# Subcellular neighborhood assignments of proteins in human NCI-H1975 lung adenocarcinoma cells (rows 1–227 of 3418)

Untreated NCI-H1975 lung adenocarcinoma cells were fractionated by differential centrifugation, and the fractions were compared using isobaric-tag mass spectrometry. Each protein was then assigned to a broad cellular neighborhood by comparing its distribution across the fractions with that of known compartment markers.

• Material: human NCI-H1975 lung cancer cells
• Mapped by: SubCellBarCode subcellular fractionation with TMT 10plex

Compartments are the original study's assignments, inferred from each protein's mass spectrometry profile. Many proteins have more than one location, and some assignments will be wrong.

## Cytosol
• AACS Acetoacetyl-CoA synthetase [Q86V21]
• AAR2 Protein AAR2 homolog [Q9Y312]
• ABI2 Abl interactor 2 [Q9NYB9]
• ACACA Acetyl-CoA carboxylase 1 [Q13085]
• ACTR10 Actin-related protein 10 [Q9NZ32]
• ACTR1A Alpha-centractin [P61163]
• ACTR1B Beta-centractin [P42025]
• ACYP1 Acylphosphatase-1 [P07311]
• ADRM1 Proteasomal ubiquitin receptor ADRM1 [Q16186]
• AGL Glycogen debranching enzyme [P35573]
• AIMP2 Aminoacyl tRNA synthase complex-interacting multifunctional protein 2 [Q13155]
• ALDH16A1 Aldehyde dehydrogenase family 16 member A1 [Q8IZ83]
• ALDH1A3 Retinaldehyde dehydrogenase 3 [P47895]
• ALS2 Alsin [Q96Q42]
• ANAPC1 Anaphase-promoting complex subunit 1 [Q9H1A4]
• ANAPC15 Anaphase-promoting complex subunit 15 [P60006]
• ANAPC2 Anaphase-promoting complex subunit 2 [Q9UJX6]
• ANAPC4 Anaphase-promoting complex subunit 4 [Q9UJX5] | UniProt gives nucleus
• ANAPC5 Anaphase-promoting complex subunit 5 [Q9UJX4]
• ANKLE1 Ankyrin repeat and LEM domain-containing protein 1 [Q8NAG6]
• ANKRD28 Serine/threonine-protein phosphatase 6 regulatory ankyrin repeat subunit A [O15084]
• ANKRD44 Serine/threonine-protein phosphatase 6 regulatory ankyrin repeat subunit B [Q8N8A2]
• ANXA4 Annexin A4 [P09525] | UniProt gives zymogen granule membrane
• ANXA5 Annexin A5 [P08758]
• ANXA8L1 Annexin A8-like protein 1 [Q5VT79]
• AP4B1 AP-4 complex subunit beta-1 [Q9Y6B7] | UniProt gives Golgi
• AP4E1 AP-4 complex subunit epsilon-1 [Q9UPM8] | UniProt gives Golgi
• AP5S1 AP-5 complex subunit sigma-1 [Q9NUS5]
• APOM Apolipoprotein M [O95445] | UniProt gives secreted
• ARAP3 Arf-GAP with Rho-GAP domain, ANK repeat and PH domain-containing protein 3 [Q8WWN8]
• ARFGEF2 Brefeldin A-inhibited guanine nucleotide-exchange protein 2 [Q9Y6D5]
• ARHGAP1 Rho GTPase-activating protein 1 [Q07960]
• ARHGAP24 Rho GTPase-activating protein 24 [Q8N264]
• ARHGDIA Rho GDP-dissociation inhibitor 1 [P52565]
• ARHGDIB Rho GDP-dissociation inhibitor 2 [P52566]
• ARHGEF35 Rho guanine nucleotide exchange factor 35 [A5YM69]
• ARMC8 Armadillo repeat-containing protein 8 [Q8IUR7]
• ARMCX5 Armadillo repeat-containing X-linked protein 5 [Q6P1M9]
• ARMT1 Damage-control phosphatase ARMT1 [Q9H993]
• ASF1B Histone chaperone ASF1B [Q9NVP2]
• ATG4A Cysteine protease ATG4A [Q8WYN0]
• ATG4B Cysteine protease ATG4B [Q9Y4P1]
• ATP6V1H V-type proton ATPase subunit H [Q9UI12]
• AVEN Cell death regulator Aven [Q9NQS1] | UniProt gives endomembrane system
• AVL9 Late secretory pathway protein AVL9 homolog [Q8NBF6] | UniProt gives recycling endosome and membrane
• BCR Breakpoint cluster region protein [P11274] | UniProt gives postsynaptic density and cell projection
• BDNF Neurotrophic factor BDNF precursor form [P23560] | UniProt gives secreted
• BIRC6 Dual E2 ubiquitin-conjugating enzyme/E3 ubiquitin-protein ligase BIRC6 [Q9NR09]
• BNIP2 BCL2/adenovirus E1B 19 kDa protein-interacting protein 2 [Q12982]
• BRK1 Protein BRICK1 [Q8WUW1]
• BTF3L4 Transcription factor BTF3 homolog 4 [Q96K17]
• C11orf54 Chromosome 11 open reading frame 54, isoform CRA_b [A0A024R3B0]
• C2orf76 UPF0538 protein C2orf76 [Q3KRA6]
• C4A Complement C4-A [P0C0L4] | UniProt gives secreted and synapse
• CA2 Carbonic anhydrase 2 [P00918]
• CAB39L Calcium-binding protein 39-like [Q9H9S4]
• CAD Multifunctional protein CAD [P27708]
• CALB2 Calretinin [P22676] | UniProt gives synapse and cell projection
• CAMK2B Calcium/calmodulin-dependent protein kinase type II subunit beta [Q13554]
• CARD10 Caspase recruitment domain-containing protein 10 [Q9BWT7]
• CARD6 Caspase recruitment domain-containing protein 6 [Q9BX69]
• CBR3 Carbonyl reductase [NADPH] 3 [O75828]
• CBY3 Sperm annulus positionning complex subunit Chibby3 [A6NI87] | UniProt gives cell projection and cilium
• CCDC43 Coiled-coil domain-containing protein 43 [Q96MW1]
• CCDC57 Coiled-coil domain-containing protein 57 [Q2TAC2]
• CCNI Cyclin-I [Q14094] | UniProt gives nucleus
• CCT2 T-complex protein 1 subunit beta [P78371]
• CCT3 T-complex protein 1 subunit gamma [P49368]
• CCT4 T-complex protein 1 subunit delta [P50991]
• CCT5 T-complex protein 1 subunit epsilon [P48643]
• CCT6A T-complex protein 1 subunit zeta [P40227]
• CCT6B T-complex protein 1 subunit zeta-2 [Q92526]
• CCT7 T-complex protein 1 subunit eta [Q99832]
• CCT8 T-complex protein 1 subunit theta [P50990]
• CDA Cytidine deaminase [P32320]
• CDC23 Cell division cycle protein 23 homolog [Q9UJX2]
• CDC26 Anaphase-promoting complex subunit CDC26 [Q8NHZ8] | UniProt gives nucleus
• CDO1 Cysteine dioxygenase type 1 [Q16878]
• CFAP36 Cilia- and flagella-associated protein 36 [Q96G28]
• CFAP70 Cilia- and flagella-associated protein 70 [Q5T0N1]
• CHAC2 Glutathione-specific gamma-glutamylcyclotransferase 2 [Q8WUX2]
• CINP Cyclin-dependent kinase 2-interacting protein [Q9BW66] | UniProt gives nucleus
• CKS1B Cyclin-dependent kinases regulatory subunit 1 [P61024]
• CLASP2 CLIP-associating protein 2 [O75122]
• CLEC16A Protein CLEC16A [Q2KHT3] | UniProt gives endosome membrane and lysosome
• CLIP2 CAP-Gly domain-containing linker protein 2 [Q9UDT6]
• CLSTN1 Calsyntenin-1 [O94985] | UniProt gives postsynaptic cell membrane and endoplasmic reticulum
• CMBL Carboxymethylenebutenolidase homolog [Q96DG6]
• CMPK1 UMP-CMP kinase [P30085]
• CNTLN Centlein [Q9NXG0]
• COG5 Conserved oligomeric Golgi complex subunit 5 [Q9UP83]
• COG7 Conserved oligomeric Golgi complex subunit 7 [P83436] | UniProt gives Golgi
• COL6A5 Collagen alpha-5(VI) chain [A8TX70] | UniProt gives secreted and extracellular space
• CPLX1 Complexin-1 [O14810]
• CPPED1 Serine/threonine-protein phosphatase CPPED1 [Q9BRF8]
• CSE1L Exportin-2 [P55060]
• CSRP3 Cysteine and glycine-rich protein 3 [P50461]
• CUL9 Cullin-9 [Q8IWT3]
• DBI Acyl-CoA-binding protein [P07108] | UniProt gives endoplasmic reticulum and Golgi
• DCTD Deoxycytidylate deaminase [P32321]
• DCTN1 Dynactin subunit 1 [Q14203]
• DCTN2 Dynactin subunit 2 [Q13561]
• DCTN3 Dynactin subunit 3 [O75935]
• DCTN4 Dynactin subunit 4 [Q9UJW0]
• DCTN6 Dynactin subunit 6 [O00399]
• DDHD1 Phospholipase DDHD1 [Q8NEL9]
• DDT D-dopachrome decarboxylase [P30046]
• DENND5B DENN domain-containing protein 5B [Q6ZUT9] | UniProt gives membrane
• DENR Density-regulated protein [O43583]
• DHFR Dihydrofolate reductase [P00374]
• DHX32 Putative pre-mRNA-splicing factor ATP-dependent RNA helicase DHX32 [Q7L7V1] | UniProt gives nucleus and mitochondrion
• DNAH11 Dynein axonemal heavy chain 11 [Q96DT5]
• DNAH2 Dynein axonemal heavy chain 2 [Q9P225]
• DNAJC21 DnaJ homolog subfamily C member 21 [Q5F1R6]
• DNAJC9 DnaJ homolog subfamily C member 9 [Q8WXX5]
• DNAL1 Dynein axonemal light chain 1 [Q4LDG9]
• DOPEY1 DOPEY1 protein [B2RWN9]
• DPH5 Diphthine methyl ester synthase [Q9H2P9]
• DYNC1H1 Cytoplasmic dynein 1 heavy chain 1 [Q14204]
• DYNC1I2 Cytoplasmic dynein 1 intermediate chain 2 [Q13409]
• DYNC1LI1 Cytoplasmic dynein 1 light intermediate chain 1 [Q9Y6G9]
• DYNC1LI2 Cytoplasmic dynein 1 light intermediate chain 2 [O43237]
• DYNLRB1 Dynein light chain roadblock-type 1 [Q9NP97]
• E4F1 Transcription factor E4F1 [Q66K89]
• EEF1E1 Eukaryotic translation elongation factor 1 epsilon-1 [O43324]
• EHD4 EH domain-containing protein 4 [Q9H223] | UniProt gives early endosome membrane and recycling endosome membrane
• EIF2B1 Translation initiation factor eIF2B subunit alpha [Q14232]
• EIF4H Eukaryotic translation initiation factor 4H [Q15056]
• ELAC1 Zinc phosphodiesterase ELAC protein 1 [Q9H777]
• ELMO2 Engulfment and cell motility protein 2 [Q96JJ3]
• ENSA Alpha-endosulfine [O43768]
• ERICH3 Glutamate-rich protein 3 [Q5RHP9]
• ESPL1 Separin [Q14674]
• EVI5L EVI5-like protein [Q96CN4]
• FABP5 Fatty acid-binding protein 5 [Q01469]
• FAM114A2 Protein FAM114A2 [Q9NRY5]
• FANCG Fanconi anemia group G protein [O15287]
• FBXW11 F-box/WD repeat-containing protein 11 [Q9UKB1]
• FER1L5 Fer-1-like protein 5 [A0AVI2] | UniProt gives cell membrane and membrane
• FERMT2 Fermitin family homolog 2 [Q96AC1]
• FHAD1 Forkhead-associated domain-containing protein 1 [B1AJZ9] | UniProt gives cell projection and cilium
• FKBP3 Peptidyl-prolyl cis-trans isomerase FKBP3 [Q00688] | UniProt gives nucleus
• FOCAD Focadhesin [Q5VW36]
• FPGT Fucose-1-phosphate guanylyltransferase [O14772]
• FRYL Protein furry homolog-like [O94915]
• FTH1 Ferritin heavy chain [P02794]
• FTSJ1 tRNA (cytidine(32)/guanosine(34)-2'-O)-methyltransferase [Q9UET6]
• GBE1 1,4-alpha-glucan-branching enzyme [Q04446]
• GBF1 Golgi-specific brefeldin A-resistance guanine nucleotide exchange factor 1 [Q92538]
• GCLC Glutamate--cysteine ligase catalytic subunit [P48506]
• GCN1 Stalled ribosome sensor GCN1 [Q92616]
• GEMIN6 Gem-associated protein 6 [Q8WXD5]
• GET4 Golgi to ER traffic protein 4 homolog [Q7L5D6]
• GGPS1 Geranylgeranyl pyrophosphate synthase [O95749]
• GIPC2 PDZ domain-containing protein GIPC2 [Q8TF65]
• GOT1 Aspartate aminotransferase, cytoplasmic [P17174]
• GPRASP1 G-protein coupled receptor-associated sorting protein 1 [Q5JY77]
• GPRASP2 G-protein coupled receptor-associated sorting protein 2 [Q96D09]
• GSKIP GSK3B-interacting protein [Q9P0R6]
• GSTM3 Glutathione S-transferase Mu 3 [P21266]
• GSTP1 Glutathione S-transferase P [P09211]
• HECTD3 E3 ubiquitin-protein ligase HECTD3 [Q5T447]
• HERC1 Probable E3 ubiquitin-protein ligase HERC1 [Q15751]
• HMGCS1 Hydroxymethylglutaryl-CoA synthase, cytoplasmic [Q01581]
• HPRT1 Hypoxanthine-guanine phosphoribosyltransferase [P00492]
• HPS3 BLOC-2 complex member HPS3 [Q969F9]
• HSPA14 Heat shock 70 kDa protein 14 [Q0VDF9]
• HSPA4 Heat shock 70 kDa protein 4 [P34932]
• HSPA4L Heat shock 70 kDa protein 4L [O95757]
• HSPB6 Heat shock protein beta-6 [O14558]
• IL18 Interleukin-18 [Q14116]
• IQCB1 IQ calmodulin-binding motif-containing protein 1 [Q15051]
• IQGAP3 Ras GTPase-activating-like protein IQGAP3 [Q86VI3]
• IQSEC1 IQ motif and SEC7 domain-containing protein 1 [Q6DN90]
• IRF5 Interferon regulatory factor 5 [Q13568]
• IVL Involucrin [P07476]
• KATNAL2 Katanin p60 ATPase-containing subunit A-like 2 [Q8IYT4]
• KATNBL1 KATNB1-like protein 1 [Q9H079]
• KCMF1 E3 ubiquitin-protein ligase KCMF1 [Q9P0J7]
• KIAA0586 Protein TALPID3 [Q9BVV6]
• KIAA0930 Uncharacterized protein KIAA0930 [Q6ICG6]
• KIF1B Kinesin-like protein KIF1B [O60333]
• KLHL41 Kelch-like protein 41 [O60662]
• KNTC1 Kinetochore-associated protein 1 [P50748]
• LDHB L-lactate dehydrogenase B chain [P07195]
• LIPE Hormone-sensitive lipase [Q05469]
• LRRIQ1 Leucine-rich repeat- and IQ domain-containing protein 1 [Q96JM4]
• LSM1 U6 snRNA-associated Sm-like protein LSm1 [O15116]
• LTV1 Protein LTV1 homolog [Q96GA3]
• MAGED2 Melanoma-associated antigen D2 [Q9UNF1]
• MAGEE1 Melanoma-associated antigen E1 [Q9HCI5]
• MAP3K21 Mitogen-activated protein kinase kinase kinase 21 [Q5TCX8]
• MAP3K5 Mitogen-activated protein kinase kinase kinase 5 [Q99683]
• MAP3K6 Mitogen-activated protein kinase kinase kinase 6 [O95382]
• MAP4 Microtubule-associated protein 4 [P27816]
• MAPKAP1 Target of rapamycin complex 2 subunit MAPKAP1 [Q9BPZ7]
• MARK3 MAP/microtubule affinity-regulating kinase 3 [P27448]
• METTL2B tRNA N(3)-cytidine methyltransferase METTL2B [Q6P1Q9]
• METTL5 rRNA N(6)-adenosine-methyltransferase METTL5 [Q9NRN9] | UniProt gives nucleus and presynapse
• MGLL Monoglyceride lipase [Q99685]
• MIEN1 Migration and invasion enhancer 1 [Q9BRT3]
• MIOS GATOR2 complex protein MIOS [Q9NXC5] | UniProt gives lysosome
• MKLN1 Muskelin [Q9UL63]
• MLKL Mixed lineage kinase domain-like protein [Q8NB16]
• MLST8 Target of rapamycin complex subunit LST8 [Q9BVC4]
• MLXIPL Carbohydrate-responsive element-binding protein [Q9NP71] | UniProt gives nucleus
• MTOR Serine/threonine-protein kinase mTOR [P42345]
• MTPN Myotrophin [P58546]
• MTSS1L MTSS1L protein [Q8TB44]
• MYH9 Myosin-9 [P35579]
• MYO3B Myosin-IIIb [Q8WXR4]
• MYOM1 Myomesin-1 [P52179]
• MZT2A Mitotic-spindle organizing protein 2A [Q6P582]
• MZT2B Mitotic-spindle organizing protein 2B [Q6NZ67]
• Mgu Uroporphyrinogen-III synthase [P10746]
• NAA15 N-alpha-acetyltransferase 15, NatA auxiliary subunit [Q9BXJ9]
• NACA Nascent polypeptide-associated complex subunit alpha [Q13765]
• NANS N-acetylneuraminate-9-phosphate synthase [Q9NR45]
• NAPB Beta-soluble NSF attachment protein [Q9H115] | UniProt gives membrane
• NEDD9 Enhancer of filamentation 1 [Q14511]
• NEK1 Serine/threonine-protein kinase Nek1 [Q96PY6]
• NF1 Neurofibromin [P21359] | UniProt gives nucleus and nucleolus
• NLRP8 NACHT, LRR and PYD domains-containing protein 8 [Q86W28]
• NPHP3 Nephrocystin-3 [Q7Z494] | UniProt gives cell projection and cilium
• NPRL3 GATOR1 complex protein NPRL3 [Q12980] | UniProt gives lysosome
• NRDC Nardilysin [O43847] | UniProt gives mitochondrion and cell projection
• NYNRIN Protein NYNRIN [Q9P2P1] | UniProt gives membrane

Mitochondrial calls are dominated by clear matrix and inner-membrane proteins, including MT-ND2, NDUFS2, PMPCA and SLC25A24. Nuclear calls include nuclear pore and transcription proteins, but they also include some proteins known to work elsewhere, such as vigilin (HDLBP). This is a reminder that these are fraction-based neighborhood assignments rather than definitive localizations.